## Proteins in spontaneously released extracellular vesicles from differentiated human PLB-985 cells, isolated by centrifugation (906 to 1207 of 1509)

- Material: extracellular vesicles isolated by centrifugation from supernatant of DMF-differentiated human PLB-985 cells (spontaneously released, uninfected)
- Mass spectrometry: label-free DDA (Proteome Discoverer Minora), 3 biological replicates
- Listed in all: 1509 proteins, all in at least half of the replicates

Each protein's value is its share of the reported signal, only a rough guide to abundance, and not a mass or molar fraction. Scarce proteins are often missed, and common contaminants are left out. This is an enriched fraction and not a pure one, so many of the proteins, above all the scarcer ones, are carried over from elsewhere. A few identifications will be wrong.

Rank	Gene	Accession	Protein	Abundance (ppm)	Seen in	Known location
906	MT-CO2	P00403	Cytochrome c oxidase subunit 2	51	2/3	mitochondrion
907	SUPT16H	Q9Y5B9	FACT complex subunit SPT16	51	3/3	nucleus and chromosome
908	STX7	O15400	Syntaxin-7	51	3/3	early endosome membrane
909	BZW1	Q7L1Q6	eIF5-mimic protein 2	51	3/3	
910	SPCS2	A0A087WUC6	Microsomal signal peptidase 25 kDa subunit	51	3/3	
911	ATP5PD	O75947	ATP synthase peripheral stalk subunit d, mitochondrial	51	3/3	mitochondrion
912	EIF3F	H0YDT6	Eukaryotic translation initiation factor 3 subunit F	50	3/3	
913	MYO18A	Q92614	Unconventional myosin-XVIIIa	50	3/3	Golgi and cytoplasm
914	TMX1	Q9H3N1	Thioredoxin-related transmembrane protein 1	49	3/3	endoplasmic reticulum and mitochondrion
915	LONP1	K7EKE6	Lon protease homolog, mitochondrial	49	3/3	
916	GBE1	Q04446	1,4-alpha-glucan-branching enzyme	49	3/3	
917	NIT2	Q9NQR4	Omega-amidase NIT2	49	3/3	cytoplasm
918	TESC	Q96BS2	Calcineurin B homologous protein 3	49	3/3	nucleus and cytoplasm
919	APOBR	A0A4V7I447	Apolipoprotein B receptor	49	3/3	
920	CAP1	Q01518	Adenylyl cyclase-associated protein 1	48	3/3	cell membrane
921	SCP2	H0YF61	Sterol carrier protein 2	48	3/3	
922	FEN1	P39748	Flap endonuclease 1	48	3/3	nucleus and nucleolus
923	MSRA	Q9UJ68	Mitochondrial peptide methionine sulfoxide reductase	48	3/3	mitochondrion and cytoplasm
924	ETFA	H0YL12	Electron transfer flavoprotein subunit alpha, mitochondrial	48	3/3	
925	CD37	P11049	Leukocyte antigen CD37	48	3/3	cell membrane
926	SEPTIN6	Q14141	Septin-6	48	3/3	cytoplasm and cytoskeleton
927	SLCO4C1	Q6ZQN7	Solute carrier organic anion transporter family member 4C1	48	3/3	basolateral cell membrane
928	TM9SF2	Q99805	Transmembrane 9 superfamily member 2	48	3/3	endosome membrane and Golgi
929	ARHGEF6	Q15052	Rho guanine nucleotide exchange factor 6	48	3/3	cell projection and lamellipodium
930	CORO7	P57737	Coronin-7	47	3/3	Golgi and cytoplasmic vesicle
931	IMPA1	H0YBL1	Inositol-1-monophosphatase	47	3/3	
932	ERLIN1	O75477	Erlin-1	47	3/3	endoplasmic reticulum
933	NANS	Q9NR45	N-acetylneuraminate-9-phosphate synthase	47	3/3	
934	RASA2	A0A0A0MSJ9	Ras GTPase-activating protein 2	47	3/3	
935	PURA	Q00577	Transcriptional activator protein Pur-alpha	47	3/3	nucleus
936	HNRNPUL2	Q1KMD3	Heterogeneous nuclear ribonucleoprotein U-like protein 2	46	3/3	nucleus
937	PRKCA	P17252	Protein kinase C alpha type	46	3/3	cytoplasm and cell membrane
938	PFKP	Q01813	ATP-dependent 6-phosphofructokinase, platelet type	46	3/3	cytoplasm
939	ALDH16A1	Q8IZ83	Aldehyde dehydrogenase family 16 member A1	46	3/3	
940	CSNK2B	P67870	Casein kinase II subunit beta	46	3/3	nucleus
941	EIF3J	O75822	Eukaryotic translation initiation factor 3 subunit J	46	3/3	cytoplasm
942	CD300LF	J3KS52	CMRF35-like molecule 1	45	3/3	
943	DHX15	O43143	ATP-dependent RNA helicase DHX15	45	3/3	nucleus and nucleolus
944	RPL9	A0A2R8Y5Y7	60S ribosomal protein L9	45	3/3	
945	PLEKHO2	Q8TD55	Pleckstrin homology domain-containing family O member 2	45	3/3	
946	AIFM1	A0A6Q8PFW2	Apoptosis-inducing factor 1, mitochondrial	45	3/3	
947	MARS1	P56192	Methionine--tRNA ligase, cytoplasmic	44	3/3	cytoplasm and cytosol
948	CSRP1	P21291	Cysteine and glycine-rich protein 1	44	3/3	nucleus
949	RPS6KA3	B1AXG1	Non-specific serine/threonine protein kinase	44	3/3	
950	RAB18	Q9NP72	Ras-related protein Rab-18	44	3/3	endoplasmic reticulum and Golgi
951	SH3KBP1	Q96B97	SH3 domain-containing kinase-binding protein 1	43	3/3	cytoplasm and cytoskeleton
952	HLA-C	P10321	HLA class I histocompatibility antigen, C alpha chain	43	3/3	cell membrane and endoplasmic reticulum
953	C1QBP	Q07021	Complement component 1 Q subcomponent-binding protein, mitochondrial	43	3/3	mitochondrion and nucleus
954	TPD52L2	O43399	Tumor protein D54	43	3/3	
955	EIF5B	O60841	Eukaryotic translation initiation factor 5B	43	3/3	cytoplasm
956	SEC22B	O75396	Vesicle-trafficking protein SEC22b	43	3/3	endoplasmic reticulum and Golgi
957	TSPO	P30536	Translocator protein	43	2/3	mitochondrion
958	DDAH2	O95865	Putative hydrolase DDAH2	43	3/3	cytoplasm and mitochondrion
959	USP5	P45974	Ubiquitin carboxyl-terminal hydrolase 5	43	3/3	cytoplasm and stress granule
960	RANBP1	P43487	Ran-specific GTPase-activating protein	43	3/3	
961	SUGT1	Q9Y2Z0	Protein SGT1 homolog	42	3/3	cytoplasm and nucleus
962	SUCLG1	P53597	Succinate--CoA ligase [ADP/GDP-forming] subunit alpha, mitochondrial	42	3/3	mitochondrion
963	CNPY3	Q9BT09	Protein canopy homolog 3	42	3/3	endoplasmic reticulum
964	PIK3R1	P27986	Phosphatidylinositol 3-kinase regulatory subunit alpha	42	3/3	
965	DNPEP	E5RIA4	Aspartyl aminopeptidase	42	3/3	
966	FLOT1	A0A140T9R1	Flotillin	42	3/3	
967	CYB5R3	B1AHF3	NADH-cytochrome b5 reductase 3	42	3/3	
968	PLIN3	O60664	Perilipin-3	41	3/3	lipid droplet and endosome membrane
969	KCTD12	Q96CX2	BTB/POZ domain-containing protein KCTD12	41	3/3	presynaptic cell membrane and postsynaptic cell membrane
970	RGS14	O43566	Regulator of G-protein signaling 14	41	3/3	nucleus and pml body
971	PTPRCAP	Q14761	Protein tyrosine phosphatase receptor type C-associated protein	41	3/3	membrane
972	HNRNPH3	P31942	Heterogeneous nuclear ribonucleoprotein H3	41	3/3	nucleus
973	TNFAIP2	Q03169	Tumor necrosis factor alpha-induced protein 2	41	3/3	
974	SH3BGRL	O75368	Adapter SH3BGRL	41	3/3	cytoplasm and cytosol
975	PAFAH1B1	P43034	Platelet-activating factor acetylhydrolase IB subunit beta	40	3/3	cytoplasm and cytoskeleton
976	ATP5ME	P56385	ATP synthase F(0) complex subunit e, mitochondrial	40	3/3	mitochondrion
977	ADK	P55263	Adenosine kinase	40	3/3	nucleus and cytoplasm
978	NUDT1	P36639	Oxidized purine nucleoside triphosphate hydrolase	40	3/3	cytoplasm and cytosol
979	CMPK1	P30085	UMP-CMP kinase	40	3/3	nucleus and cytoplasm
980	RAB5B	P61020	Ras-related protein Rab-5B	40	3/3	cell membrane and early endosome membrane
981	SFXN1	Q9H9B4	Sideroflexin-1	40	2/3	mitochondrion
982	PRKACA	P17612	cAMP-dependent protein kinase catalytic subunit alpha	40	3/3	cytoplasm and cell membrane
983	JUP	P14923	Junction plakoglobin	40	3/3	cell junction and adherens junction
984	RAB32	Q13637	Ras-related protein Rab-32	40	3/3	mitochondrion and cytoplasmic vesicle
985	NAA15	Q9BXJ9	N-alpha-acetyltransferase 15, NatA auxiliary subunit	40	3/3	cytoplasm and nucleus
986	HSD17B12	Q53GQ0	Very-long-chain 3-oxoacyl-CoA reductase	40	3/3	endoplasmic reticulum
987	FUBP1	Q96AE4	Far upstream element-binding protein 1	40	3/3	nucleus
988	FARSA	Q9Y285	Phenylalanine--tRNA ligase alpha subunit	40	3/3	cytoplasm
989	DGKZ	Q13574	Diacylglycerol kinase zeta	40	3/3	nucleus and cytoplasm
990	ATAD3A	Q9NVI7	ATPase family AAA domain-containing protein 3A	40	2/3	mitochondrion
991	RPIA	P49247	Ribose-5-phosphate isomerase	39	3/3	
992	ANKRD44	Q8N8A2	Serine/threonine-protein phosphatase 6 regulatory ankyrin repeat subunit B	39	3/3	
993	CAPZA2	P47755	F-actin-capping protein subunit alpha-2	39	3/3	
994	UBA2	Q9UBT2	SUMO-activating enzyme subunit 2	39	3/3	cytoplasm and nucleus
995	TXNL1	K7ER96	Thioredoxin-like protein 1	39	3/3	
996	AZGP1	P25311	Zinc-alpha-2-glycoprotein	39	3/3	secreted
997	MLEC	Q14165	Malectin	39	3/3	endoplasmic reticulum
998	FKBP2	P26885	Peptidyl-prolyl cis-trans isomerase FKBP2	39	3/3	endoplasmic reticulum
999	IPO7	O95373	Importin-7	39	3/3	cytoplasm and nucleus
1000	EIF3K	Q9UBQ5	Eukaryotic translation initiation factor 3 subunit K	39	3/3	nucleus and cytoplasm
1001	TTLL12	Q14166	Tubulin--tyrosine ligase-like protein 12	38	3/3	cytoplasm and midbody
1002	AGPS	O00116	Alkyldihydroxyacetonephosphate synthase, peroxisomal	38	3/3	peroxisome
1003	SLC35A4	L0R6Q1	SLC35A4 upstream open reading frame protein	38	3/3	mitochondrion
1004	SEC24C	G5EA31	Protein transport protein Sec24C	38	3/3	
1005	SNRPE	P62304	Small nuclear ribonucleoprotein E	38	3/3	cytoplasm and cytosol
1006	MARK2	E7ETY4	Non-specific serine/threonine protein kinase	37	3/3	
1007	MYADM	C9JJV6	Myeloid-associated differentiation marker	37	3/3	
1008	KYAT3	Q6YP21	Kynurenine--oxoglutarate transaminase 3	37	3/3	
1009	FUCA1	P04066	Tissue alpha-L-fucosidase	37	3/3	lysosome
1010	EWSR1	B0QYK0	RNA-binding protein EWS	37	3/3	
1011	CYFIP1	Q7L576	Cytoplasmic FMR1-interacting protein 1	37	3/3	cytoplasm and perinuclear region
1012	FDFT1	P37268	Squalene synthase	37	3/3	endoplasmic reticulum
1013	ERBIN	Q96RT1	Erbin	37	3/3	cell junction and hemidesmosome
1014	PRPS2	P11908	Ribose-phosphate pyrophosphokinase 2	36	3/3	
1015	CTPS1	P17812	CTP synthase 1	36	3/3	cytoplasm and cytosol
1016	HPCAL1	P37235	Hippocalcin-like protein 1	36	3/3	membrane
1017	SUCLG2	Q96I99	Succinate--CoA ligase [GDP-forming] subunit beta, mitochondrial	36	3/3	mitochondrion
1018	MAPK14	B4E0K5	Mitogen-activated protein kinase 14	36	3/3	
1019	ABCE1	P61221	ATP-binding cassette sub-family E member 1	36	3/3	cytoplasm and mitochondrion
1020	SRPRB	Q9Y5M8	Signal recognition particle receptor subunit beta	36	3/3	endoplasmic reticulum
1021	DNAJA1	P31689	DnaJ homolog subfamily A member 1	36	3/3	membrane and cytoplasm
1022	ETF1	B7Z7P8	Eukaryotic peptide chain release factor subunit 1	36	3/3	
1023	RALY	Q5QPL9	RNA-binding protein Raly	36	3/3	
1024	ARHGAP1	Q07960	Rho GTPase-activating protein 1	36	3/3	cytoplasm
1025	GLRX3	O76003	Glutaredoxin-3	36	3/3	cytoplasm and cytosol
1026	ISOC1	Q96CN7	Isochorismatase domain-containing protein 1	36	3/3	
1027	ADSS2	P30520	Adenylosuccinate synthetase isozyme 2	36	3/3	cytoplasm and mitochondrion
1028	PMM2	O15305	Phosphomannomutase 2	36	3/3	cytoplasm
1029	CSNK2A2	H3BNI9	Casein kinase II subunit alpha'	35	3/3	
1030	PPA2	Q9H2U2	Inorganic pyrophosphatase 2, mitochondrial	35	3/3	mitochondrion
1031	ILK	A0A0A0MTH3	59 kDa serine/threonine-protein kinase	34	3/3	
1032	GSS	P48637	Glutathione synthetase	34	3/3	
1033	APEX1	P27695	DNA repair nuclease/redox regulator APEX1	34	3/3	nucleus and nucleolus
1034	SMS	P52788	Spermine synthase	34	3/3	
1035	TOLLIP	Q9H0E2	Toll-interacting protein	34	3/3	cytoplasm and endosome
1036	UCHL3	A0A087WTB8	Ubiquitin carboxyl-terminal hydrolase	34	3/3	
1037	SLC44A2	Q8IWA5	Choline transporter-like protein 2	34	3/3	cell membrane and mitochondrion
1038	SLC2A5	P22732	Solute carrier family 2, facilitated glucose transporter member 5	34	3/3	apical cell membrane and cell membrane
1039	NOP56	A0A494C128	Nucleolar protein 56	33	3/3	
1040	EEF1E1-BLOC1S5	C9J1V9	EEF1E1-BLOC1S5 readthrough (NMD candidate)	33	3/3	
1041	EMB	D6RDX7	Embigin	33	3/3	
1042	AMPD2	Q01433	AMP deaminase 2	33	3/3	
1043	TUBB6	Q9BUF5	Tubulin beta-6 chain	33	3/3	cytoplasm and cytoskeleton
1044	THOP1	P52888	Thimet oligopeptidase	33	3/3	cytoplasm
1045	PSMC1	P62191	26S proteasome regulatory subunit 4	33	3/3	cytoplasm and nucleus
1046	PREX1	Q8TCU6	Phosphatidylinositol 3,4,5-trisphosphate-dependent Rac exchanger 1 protein	32	3/3	cytoplasm and cytosol
1047	BCAP31	P51572	B-cell receptor-associated protein 31	32	2/3	endoplasmic reticulum
1048	PGRMC1	O00264	Membrane-associated progesterone receptor component 1	32	3/3	microsome membrane and smooth endoplasmic reticulum membrane
1049	SORL1	Q92673	Sortilin-related receptor	32	3/3	Golgi and endosome membrane
1050	HNRNPA3	P51991	Heterogeneous nuclear ribonucleoprotein A3	32	3/3	nucleus
1051	FCGR1A	P12314	High affinity immunoglobulin gamma Fc receptor I	32	3/3	cell membrane
1052	SARS1	Q5T5C7	Seryl-tRNA synthetase	32	3/3	
1053	NINJ1	Q92982	Ninjurin-1	32	3/3	cell membrane and synaptic cell membrane
1054	ATPSF0	A0A3B3ITX4	Uncharacterized protein	32	2/3	
1055	PSMD12	O00232	26S proteasome non-ATPase regulatory subunit 12	31	3/3	
1056	GRK2	P25098	Beta-adrenergic receptor kinase 1	31	3/3	cytoplasm and cell membrane
1057	VPS25	Q9BRG1	Vacuolar protein-sorting-associated protein 25	31	3/3	cytoplasm and endosome membrane
1058	ARHGAP17	Q68EM7	Rho GTPase-activating protein 17	31	3/3	membrane and cytoplasm
1059	USO1	O60763	General vesicular transport factor p115	31	3/3	cytoplasm and cytosol
1060	PTGFRN	Q9P2B2	Prostaglandin F2 receptor negative regulator	31	3/3	endoplasmic reticulum and Golgi
1061	IDH3A	H0YKD0	Isocitrate dehydrogenase	31	2/3	
1062	DEF6	Q9H4E7	Differentially expressed in FDCP 6 homolog	31	3/3	cytoplasm and cell membrane
1063	SRP72	O76094	Signal recognition particle subunit SRP72	31	3/3	cytoplasm and endoplasmic reticulum
1064	DDX6	P26196	Probable ATP-dependent RNA helicase DDX6	30	3/3	cytoplasm and p-body
1065	C4B	F5GXS0	C4a anaphylatoxin	30	3/3	
1066	HSPH1	Q92598	Heat shock protein 105 kDa	30	3/3	cytoplasm
1067	HDAC1	Q13547	Histone deacetylase 1	30	3/3	nucleus
1068	EDC4	Q6P2E9	Enhancer of mRNA-decapping protein 4	29	3/3	cytoplasm and p-body
1069	GLRX	P35754	Glutaredoxin-1	29	3/3	cytoplasm
1070	COPS6	E7EM64	COP9 signalosome complex subunit 6	29	3/3	
1071	LUC7L2	Q9Y383	Putative RNA-binding protein Luc7-like 2	29	3/3	nucleus and nucleoplasm
1072	SLC12A6	A0A6Q8PH21	Solute carrier family 12 member 6	29	3/3	
1073	UBA6	A0AVT1	Ubiquitin-like modifier-activating enzyme 6	29	3/3	
1074	SPNS1	Q9H2V7	Protein spinster homolog 1	29	3/3	lysosome and mitochondrion
1075	PSMB10	P40306	Proteasome subunit beta type-10	29	3/3	cytoplasm and nucleus
1076	GATD3B	A0A0B4J2D5	Glutamine amidotransferase-like class 1 domain-containing protein 3B, mitochondrial	29	3/3	
1077	SCARB2	A0A1W2PPU6	Lysosome membrane protein 2	29	3/3	
1078	BANF1	O75531	Barrier-to-autointegration factor	29	3/3	nucleus and chromosome
1079	PAFAH1B3	Q15102	Platelet-activating factor acetylhydrolase IB subunit alpha1	29	3/3	cytoplasm
1080	EEA1	Q15075	Early endosome antigen 1	28	3/3	cytoplasm and early endosome membrane
1081	ASL	A0A5F9ZHM8	Argininosuccinate lyase	28	3/3	
1082	CFD	P00746	Complement factor D	28	3/3	secreted
1083	ALDH9A1	P49189	4-trimethylaminobutyraldehyde dehydrogenase	28	3/3	cytoplasm and cytosol
1084	ELOC	Q15369	Elongin-C	28	3/3	nucleus
1085	PSMC5	P62195	26S proteasome regulatory subunit 8	28	3/3	cytoplasm and nucleus
1086	PPIL1	Q9Y3C6	Peptidyl-prolyl cis-trans isomerase-like 1	28	3/3	nucleus
1087	ETFB	P38117	Electron transfer flavoprotein subunit beta	28	3/3	mitochondrion
1088	CHMP6	Q96FZ7	Charged multivesicular body protein 6	28	3/3	endomembrane system and endosome membrane
1089	DTYMK	P23919	Thymidylate kinase	28	3/3	
1090	DLST	P36957	Dihydrolipoyllysine-residue succinyltransferase component of 2-oxoglutarate dehydrogenase complex, mitochondrial	28	3/3	mitochondrion and nucleus
1091	ATL3	F5H6I7	Atlastin-3	28	3/3	
1092	SASH3	O75995	SAM and SH3 domain-containing protein 3	27	3/3	
1093	NUDC	Q9Y266	Nuclear migration protein nudC	27	3/3	cytoplasm and cytoskeleton
1094	PLAUR	Q03405	Urokinase plasminogen activator surface receptor	27	3/3	cell membrane and cell projection
1095	ALAD	P13716	Delta-aminolevulinic acid dehydratase	27	3/3	cytoplasm and cytosol
1096	SUCLA2	A0A2R8Y6Y7	Succinate--CoA ligase	27	3/3	
1097	THEMIS2	Q5TEJ8	Protein THEMIS2	26	3/3	nucleus and cytoplasm
1098	TBCB	K7EL99	Tubulin-folding cofactor B	26	3/3	
1099	GAA	P10253	Lysosomal alpha-glucosidase	26	3/3	lysosome
1100	TRAP1	Q12931	Heat shock protein 75 kDa, mitochondrial	26	3/3	mitochondrion
1101	PFDN5	Q99471	Prefoldin subunit 5	26	3/3	nucleus and cytoplasm
1102	ME2	P23368	NAD-dependent malic enzyme, mitochondrial	26	3/3	mitochondrion
1103	RPS6KA1	Q15418	Ribosomal protein S6 kinase alpha-1	26	3/3	nucleus and cytoplasm
1104	SRRT	Q9BXP5	Serrate RNA effector molecule homolog	26	3/3	nucleus and nucleoplasm
1105	ELMO2	Q5JVZ5	Engulfment and cell motility protein 2	26	3/3	
1106	CRLF3	Q8IUI8	Cytokine receptor-like factor 3	26	3/3	cytoplasm
1107	LAIR1	A0A0G2JNU6	Leukocyte-associated immunoglobulin-like receptor 1	25	3/3	
1108	STOML2	Q9UJZ1	Stomatin-like protein 2, mitochondrial	25	2/3	cell membrane and mitochondrion
1109	KIF23	A0A7I2V5Y5	Kinesin-like protein KIF23	25	3/3	
1110	SAE1	Q9UBE0	SUMO-activating enzyme subunit 1	25	3/3	nucleus
1111	RAB4B	P61018	Ras-related protein Rab-4B	25	3/3	cell membrane and early endosome membrane
1112	GMDS	O60547	GDP-mannose 4,6 dehydratase	25	3/3	
1113	MRI1	Q9BV20	Methylthioribose-1-phosphate isomerase	25	3/3	nucleus and cytoplasm
1114	SNF8	Q96H20	Vacuolar-sorting protein SNF8	25	3/3	cytoplasm and endosome membrane
1115	PARVG	Q9HBI0	Gamma-parvin	25	3/3	cell junction and focal adhesion
1116	LRRC47	Q8N1G4	Leucine-rich repeat-containing protein 47	25	3/3	
1117	COPS3	Q9UNS2	COP9 signalosome complex subunit 3	24	3/3	cytoplasm and nucleus
1118	APBB1IP	Q7Z5R6	Amyloid beta A4 precursor protein-binding family B member 1-interacting protein	24	3/3	cell membrane and cell projection
1119	PYGB	P11216	Glycogen phosphorylase, brain form	24	3/3	
1120	DCTPP1	Q9H773	dCTP pyrophosphatase 1	24	3/3	mitochondrion and nucleus
1121	COPZ1	F8W156	Coatomer subunit zeta	24	3/3	
1122	EXOC7	A0A0A0MSB8	Exocyst complex component 7	24	3/3	
1123	PSMC4	P43686	26S proteasome regulatory subunit 6B	24	3/3	cytoplasm and nucleus
1124	ARHGAP4	E9PCM6	Rho GTPase-activating protein 4	24	3/3	
1125	C3	P01024	Complement C3	24	3/3	secreted and cell surface
1126	VAMP7	P51809	Vesicle-associated membrane protein 7	24	3/3	cytoplasmic vesicle and secretory vesicle membrane
1127	RCC1	P18754	Regulator of chromosome condensation	24	3/3	nucleus and chromosome
1128	DYNC1LI1	Q9Y6G9	Cytoplasmic dynein 1 light intermediate chain 1	24	3/3	cytoplasm and chromosome
1129	CXCR4	P61073	C-X-C chemokine receptor type 4	24	3/3	cell membrane and cell junction
1130	DLAT	E9PEJ4	Acetyltransferase component of pyruvate dehydrogenase complex	24	3/3	
1131	PSME3	K7ESG5	Proteasome activator complex subunit 3	24	3/3	
1132	TMCO1	Q9UM00	Calcium load-activated calcium channel	23	3/3	endoplasmic reticulum and Golgi
1133	SLC4A2	A0A7I2V5T6	Anion exchange protein 2	23	3/3	
1134	CHMP2B	A0A087WW88	Charged multivesicular body protein 2b	23	3/3	
1135	LBR	Q14739	Delta(14)-sterol reductase LBR	23	3/3	nucleus and endoplasmic reticulum
1136	SEC61B	P60468	Protein transport protein Sec61 subunit beta	23	3/3	endoplasmic reticulum
1137	PLBD2	Q8NHP8	Putative phospholipase B-like 2	23	3/3	lysosome
1138	EIF4E	D6RBW1	Eukaryotic translation initiation factor 4E	23	3/3	
1139	SNX3	O60493	Sorting nexin-3	23	3/3	early endosome and cytoplasmic vesicle
1140	MAN2B2	Q9Y2E5	Epididymis-specific alpha-mannosidase	23	3/3	secreted
1141	AP3B1	O00203	AP-3 complex subunit beta-1	23	3/3	cytoplasmic vesicle and clathrin-coated vesicle membrane
1142	PILRA	C9JJ79	Paired immunoglobulin-like type 2 receptor alpha	23	3/3	
1143	RPL38	P63173	Large ribosomal subunit protein eL38	23	3/3	cytoplasm
1144	ABCF1	Q8NE71	ATP-binding cassette sub-family F member 1	23	3/3	cytoplasm and nucleus
1145	MAPKAPK3	C9J8E1	MAP kinase-activated protein kinase 3	23	3/3	
1146	STRAP	Q9Y3F4	Serine-threonine kinase receptor-associated protein	23	3/3	cytoplasm and nucleus
1147	MITD1	H7C3Q6	MIT domain-containing protein 1	23	3/3	
1148	PMPCA	Q10713	Mitochondrial-processing peptidase subunit alpha	22	3/3	mitochondrion
1149	VPS37B	Q9H9H4	Vacuolar protein sorting-associated protein 37B	22	3/3	late endosome membrane
1150	ACAA1	H7C131	3-ketoacyl-CoA thiolase, peroxisomal	22	3/3	
1151	RRM1	P23921	Ribonucleoside-diphosphate reductase large subunit	22	3/3	cytoplasm
1152	CBX3	Q13185	Chromobox protein homolog 3	22	3/3	nucleus
1153	ABCC4	O15439	ATP-binding cassette sub-family C member 4	22	3/3	basolateral cell membrane and apical cell membrane
1154	IDH3B	O43837	Isocitrate dehydrogenase [NAD] subunit beta, mitochondrial	22	3/3	mitochondrion
1155	RPL37A	P61513	Large ribosomal subunit protein eL43	22	3/3	cytoplasm
1156	AP2A2	A0A0G2JS82	AP-2 complex subunit alpha-2	22	3/3	
1157	TPM4	A0A2R8Y5V9	Tropomyosin alpha-4 chain	22	3/3	
1158	LY75	O60449	Lymphocyte antigen 75	22	3/3	membrane
1159	DDX1	A0A7I2V4F0	ATP-dependent RNA helicase DDX1	22	3/3	
1160	ARHGAP9	H0YI36	Rho GTPase-activating protein 9	22	3/3	
1161	EVI2B	P34910	Protein EVI2B	22	3/3	membrane
1162	CCDC88B	A6NC98	Coiled-coil domain-containing protein 88B	22	3/3	membrane and cytoplasm
1163	BOLA2	Q9H3K6	BolA-like protein 2	22	3/3	cytoplasm and nucleus
1164	RAC3	P60763	Ras-related C3 botulinum toxin substrate 3	22	3/3	cytoplasm and endomembrane system
1165	SPCS1	A0A5F9YFS9	Microsomal signal peptidase 12 kDa subunit	22	3/3	
1166	BPNT1	O95861	3'(2'),5'-bisphosphate nucleotidase 1	22	3/3	
1167	BST2	Q10589	Bone marrow stromal antigen 2	22	3/3	Golgi and cell membrane
1168	WDR77	Q9BQA1	Methylosome protein WDR77	22	3/3	nucleus and cytoplasm
1169	SEC13	P55735	Protein SEC13 homolog	21	3/3	cytoplasmic vesicle and copii-coated vesicle membrane
1170	RAB5A	P20339	Ras-related protein Rab-5A	21	3/3	cell membrane and early endosome membrane
1171	MTAP	Q13126	S-methyl-5'-thioadenosine phosphorylase	21	3/3	cytoplasm and nucleus
1172	TECR	Q9NZ01	Very-long-chain enoyl-CoA reductase	21	3/3	endoplasmic reticulum
1173	THOC6	Q86W42	THO complex subunit 6	21	3/3	nucleus
1174	SIGLEC7	Q9Y286	Sialic acid-binding Ig-like lectin 7	21	3/3	membrane
1175	ADCY7	P51828	Adenylate cyclase type 7	21	3/3	membrane
1176	SWAP70	Q9UH65	Switch-associated protein 70	21	3/3	cytoplasm and cell membrane
1177	RAD23B	P54727	UV excision repair protein RAD23 homolog B	21	3/3	nucleus and cytoplasm
1178	CEACAM6	P40199	Cell adhesion molecule CEACAM6	21	3/3	cell membrane and apical cell membrane
1179	APIP	Q96GX9	Methylthioribulose-1-phosphate dehydratase	21	3/3	cytoplasm
1180	MPST	P25325	3-mercaptopyruvate sulfurtransferase	21	3/3	cytoplasm and mitochondrion
1181	EHD4	Q9H223	EH domain-containing protein 4	21	3/3	early endosome membrane and recycling endosome membrane
1182	RAB1A	P62820	Ras-related protein Rab-1A	21	3/3	Golgi and endoplasmic reticulum
1183	SSR1	C9J3L8	Signal sequence receptor subunit alpha	20	3/3	
1184	LAMTOR2	Q9Y2Q5	Ragulator complex protein LAMTOR2	20	3/3	late endosome membrane and lysosome
1185	H2AC6	Q93077	Histone H2A type 1-C	20	3/3	nucleus and chromosome
1186	SF3B2	H0YEX5	Splicing factor 3B subunit 2	20	3/3	
1187	U2AF1	Q01081	Splicing factor U2AF 35 kDa subunit	20	3/3	nucleus
1188	ATP11B	Q9Y2G3	Phospholipid-transporting ATPase IF	20	3/3	recycling endosome membrane and early endosome
1189	GPS1	Q13098	COP9 signalosome complex subunit 1	20	3/3	cytoplasm and nucleus
1190	GPX4	K7ERP4	Glutathione peroxidase	20	3/3	
1191	H1-10	Q92522	Histone H1.10	20	3/3	nucleus and chromosome
1192	NASP	P49321	Nuclear autoantigenic sperm protein	20	3/3	cytoplasm and nucleus
1193	CLEC12A	Q5QGZ9	C-type lectin domain family 12 member A	20	3/3	cell membrane
1194	EXOC4	Q96A65	Exocyst complex component 4	20	3/3	midbody and midbody ring
1195	SEPTIN9	K7EL40	Septin-9	19	3/3	
1196	CFH	P08603	Complement factor H	19	3/3	secreted
1197	PTGS1	P23219	Prostaglandin G/H synthase 1	19	2/3	microsome membrane and endoplasmic reticulum
1198	SRP68	Q9UHB9	Signal recognition particle subunit SRP68	19	3/3	cytoplasm and nucleus
1199	AGTRAP	Q6RW13	Type-1 angiotensin II receptor-associated protein	19	3/3	endoplasmic reticulum and Golgi
1200	COPS8	E9PGT6	COP9 signalosome complex subunit 8	19	3/3	
1201	ANP32E	Q9BTT0	Acidic leucine-rich nuclear phosphoprotein 32 family member E	19	3/3	cytoplasm and nucleus
1202	TST	Q16762	Thiosulfate sulfurtransferase	19	3/3	mitochondrion
1203	SEC23B	Q15437	Protein transport protein Sec23B	19	3/3	cytoplasmic vesicle and copii-coated vesicle membrane
1204	VPS26B	Q4G0F5	Vacuolar protein sorting-associated protein 26B	18	3/3	cytoplasm and membrane
1205	PTRHD1	Q6GMV3	Putative peptidyl-tRNA hydrolase PTRHD1	18	3/3	
1206	S100A12	P80511	Protein S100-A12	18	3/3	secreted and cytoplasm
1207	XPOT	O43592	Exportin-T	18	3/3	nucleus and cytoplasm